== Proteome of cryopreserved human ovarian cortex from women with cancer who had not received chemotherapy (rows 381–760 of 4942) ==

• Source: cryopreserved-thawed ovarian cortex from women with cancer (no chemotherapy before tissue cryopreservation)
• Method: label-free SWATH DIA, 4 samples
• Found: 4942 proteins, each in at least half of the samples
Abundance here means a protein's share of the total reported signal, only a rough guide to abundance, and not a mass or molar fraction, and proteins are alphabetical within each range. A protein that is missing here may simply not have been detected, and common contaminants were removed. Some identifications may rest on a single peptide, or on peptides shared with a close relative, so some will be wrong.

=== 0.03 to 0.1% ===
gene,accession
A0A1W2PQM2,A0A1W2PQM2
ACAA2,P42765
ACAT1,P24752
AKR1A1,P14550
AKR1B1,P15121
AKR7A2,O43488
ALDH1A3,P47895
ALDH6A1,Q02252
ALDH9A1,P49189
ANP32A,P39687
ANXA7,P20073
APMAP,Q9HDC9
ARHGDIA,P52565
ARPC4,P59998
ATP1A2,P50993
ATP5MF-PTCD1,G3V325
ATP5MG,O75964
ATP5PD,O75947
BGN,P21810
C1QBP,Q07021
C2orf80,H7BZF5
CALU,O43852
CAP1,Q01518
CAPNS1,P04632
CAPZA1,P52907
CBR1,P16152
CBX1,P83916
CCT2,P78371
CCT3,P49368
CCT5,P48643
CCT6A,P40227
CCT8,P50990
CIRBP,Q14011
CKB,P12277
COL4A1,P02462
COL4A2,P08572
COX5B,P10606
CPT2,P23786
CTSB,A0A7I2V4S6
CTSD,A0A1B0GVP3
CUTA,O60888
DHRS2,Q13268
DHX9,Q08211
DSTN,P60981
EEF1G,P26641
EHD1,A0A024R571
ELAVL1,Q15717
EPB41L2,A0A2R8Y5B3
ESD,P10768
EWSR1,Q01844
FAU,P62861
FHL2,Q14192
FLNB,O75369
G3BP2,Q9UN86
GMFB,P60983
GNA13,Q14344
GSTM2,P28161
H6PD,O95479
HADH,A0A0D9SFP2
HADHB,F5GZQ3
HDGF,P51858
HMGB3,O15347
HNRNPF,P52597
HNRNPUL1,Q9BUJ2
HNRNPUL2,Q1KMD3
HSD17B10,Q99714
HSPA12A,A0A1B0GTF3
IGLL5,B9A064
ILF2,Q12905
IQGAP1,P46940
KANK2,Q63ZY3
KCTD12,Q96CX2
KHDRBS1,Q07666
KHSRP,Q92945
KPNB1,Q14974
LAMC1,P11047
LASP1,Q14847
MACROH2A2,Q9P0M6
MANF,P55145
MAP3K5,Q99683
MARCKS,P29966
MATR3,A8MXP9
MYL12B,O14950
MYL9,P24844
MYO1C,O00159
NCOR1,O75376
NID2,Q14112
NUTF2,P61970
PAFAH1B3,Q15102
PCBP1,Q15365
PCYOX1,Q9UHG3
PFDN5,Q99471
PGM1,P36871
PHB1,P35232
PHB2,Q99623
PHPT1,Q9NRX4
PRKAR2A,P13861
PRPS2,P11908
PSIP1,O75475
PSMA7,O14818
PSME1,Q06323
PYGL,P06737
RAB10,P61026
RAB11B,Q15907
RAB1B,Q9H0U4
RALA,P11233
RBBP7,Q16576
RPL10,P27635
RPL13A,P40429
RPL14,P50914
RPL17-C18orf32,A0A0A6YYL6
RPL18,Q07020
RPL18A,Q02543
RPL23,P62829
RPL23A,A8MUS3
RPL24,P83731
RPL34,P49207
RPL35,P42766
RPL35A,P18077
RPL7,P18124
RPL8,P62917
RPL9,P32969
RPN2,P04844
RPS11,P62280
RPS14,P62263
RPS18,P62269
RPS20,P60866
RPS8,P62241
S100A11,P31949
S100A13,Q99584
SCD5,Q86SK9
SDHA,P31040
SERPINB6,A0A024QZX5
SKP1,P63208
SLC25A16,P16260
SNRNP70,P08621
SNRPB,P14678
SNRPG,F5H013
SRP14,P37108
SSR1,P43307
STT3A,P46977
SUMO2,P61956
TAGLN,Q01995
TFRC,P02786
TMED2,Q15363
TMEM132A,Q24JP5
TMOD3,Q9NYL9
TMT1A,Q9H8H3
TPM1,Q6ZN40
TRIM28,Q13263
TTLL12,Q14166
TUBB6,Q9BUF5
TUFM,P49411
U2AF1,Q01081
UBE2N,P61088
UQCRFS1,P47985
VCL,P18206
VDAC1,P21796
YWHAB,P31946
ZNF638,Q14966

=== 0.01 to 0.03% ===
gene,protein id
A0A0A0MS87,A0A0A0MS87
ACADVL,P49748
ACO2,A0A7I2V614
ACTN1,P12814
ADD1,P35611
ADD3,Q9UEY8
ADH1C,P00326
AK2,P54819
ALYREF,E9PB61
AP2S1,P53680
ARF1,P84077
ARHGAP1,Q07960
ARL6IP5,O75915
ARPC2,O15144
ARPC3,O15145
ATP1B1,P05026
ATP2A2,P16615
ATP5F1C,P36542
ATP5F1D,P30049
ATP5ME,P56385
ATP5PB,P24539
ATP5PF,P18859
ATP5PO,P48047
B2M,P61769
B4GALT7,Q9UBV7
BAG2,O95816
BCAP31,P51572
BST1,Q10588
BST2,Q10589
CAND1,Q86VP6
CAPN2,P17655
CAPZB,B1AK88
CAVIN3,Q969G5
CBR3,O75828
CBX5,P45973
CCT4,P50991
CCT7,Q99832
CD151,P48509
CDC42,P60953
CDIPT,O14735
CEP170,Q5SW79
CFAP251,Q8TBY9
CFL2,Q9Y281
CKAP4,Q07065
CLIC1,O00299
CLU,P10909
CNDP2,Q96KP4
CNN2,Q99439
CNPY2,Q9Y2B0
COMT,A0A7I2V370
COX4I1,P13073
CS,O75390
CSRP1,P21291
CYB5A,P00167
CYBRD1,Q53TN4
DAD1,P61803
DARS1,P14868
DCTN2,Q13561
DDAH1,O94760
DDB1,Q16531
DDX1,Q92499
DENR,O43583
DHX15,O43143
DKC1,O60832
DLST,P36957
DNAJA2,O60884
DYNC1H1,Q14204
DYNLL2,Q96FJ2
ECH1,Q13011
ECI1,P42126
EIF3A,Q14152
EIF3C,Q99613
EIF3E,P60228
EIF3F,O00303
EIF3G,O75821
EIF3L,B0QY89
EIF4A2,Q14240
EIF4A3,P38919
EIF4H,Q15056
EMD,P50402
ERCC5,P28715
ERGIC1,Q969X5
ERP29,P30040
FAM162A,Q96A26
FARSB,Q9NSD9
FBL,P22087
FHL1,Q5JXI8
FKBP1A,P62942
FKBP7,Q9Y680
FUBP1,Q96AE4
FYCO1,Q9BQS8
FYN,P06241
GDI1,P31150
GNAS,P63092
GOT1,P17174
GOT2,P00505
GPI,A0A2U3TZU2
GPX1,P07203
GSR,P00390
GYG1,P46976
H2AC18,Q6FI13
H3BNC9,H3BNC9
HADHA,P40939
HINT1,P49773
HPCAL1,P37235
HPDL,Q96IR7
HSP90AA5P,Q58FG0
HSPA4,P34932
HSPB6,O14558
HSPG2,P98160
IVD,P26440
LAMB2,P55268
LAMP1,P11279
LANCL1,O43813
LEMD2,Q8NC56
LMAN2,Q12907
LRRC47,Q8N1G4
LSM3,P62310
LTA4H,P09960
MOV10,Q9HCE1
MRPL23,Q16540
MRPS15,P82914
NACA,E9PAV3
NAXE,Q8NCW5
NDUFA4,O00483
NFIC,P08651
NME3,Q13232
NOL8,Q76FK4
NOP56,O00567
NPM3,O75607
NRAS,P01111
NUMA1,Q14980
OCIAD1,Q9NX40
OSTC,Q9NRP0
PA2G4,Q9UQ80
PANK4,Q9NVE7
PARVA,Q9NVD7
PCCB,E9PDR0
PCMT1,P22061
PDCD4,Q53EL6
PDCD6IP,Q8WUM4
PDHB,P11177
PGD,P52209
PGK2,P07205
PHGDH,O43175
PHLDB1,Q86UU1
PLIN3,O60664
PLS3,P13797
PPA2,Q9H2U2
PPP2CA,P67775
PPP2R1A,P30153
PRDX4,Q13162
PRPF19,Q9UMS4
PSMA1,P25786
PSMA4,P25789
PSMB6,P28072
PTK7,Q13308
RALY,Q9UKM9
RALYL,Q86SE5
RBM8A,Q9Y5S9
RHOA,P61586
RPL15,P61313
RPL19,A0A7I2YQG2
RPL21,P46778
RPL28,P46779
RPL29,P47914
RPL32,P62910
RPL36,Q9Y3U8
RPS15,K7ELC2
RPS19,P39019
RPS23,P62266
RPS27,P42677
RPS29,P62273
RRBP1,Q9P2E9
RTCB,Q9Y3I0
RTRAF,Q9Y224
RUVBL1,Q9Y265
SAP18,O00422
SAR1A,Q9NR31
SBF1,O95248
SDHB,P21912
SEC22B,O75396
SEPTIN10,Q9P0V9
SET,Q01105
SH3BGRL,O75368
SLC25A1,P53007
SLC25A11,Q02978
SLC25A6,P12236
SMARCA4,A0A2R8Y7S2
SMS,P52788
SND1,Q7KZF4
SNRPD1,P62314
SNRPD2,P62316
SNTB2,Q13425
SSB,P05455
SSBP1,Q04837
STK11IP,Q8N1F8
SURF4,O15260
SYPL1,Q16563
TAGLN2,P37802
TBC1D4,O60343
TBCA,O75347
TCP1,P17987
TMED10,P49755
TMEM63B,Q5T3F8
TNS1,Q9HBL0
TOP2A,P11388
TOR1AIP1,Q5JTV8
TPP1,O14773
TPPP3,Q9BW30
TRA2B,P62995
TRIO,O75962
TRRAP,Q9Y4A5
TUBB2B,Q9BVA1
TXNDC12,O95881
TXNL1,O43396
U2AF2,P26368
UBE2I,P63279
UQCRC1,P31930
VKORC1,Q9BQB6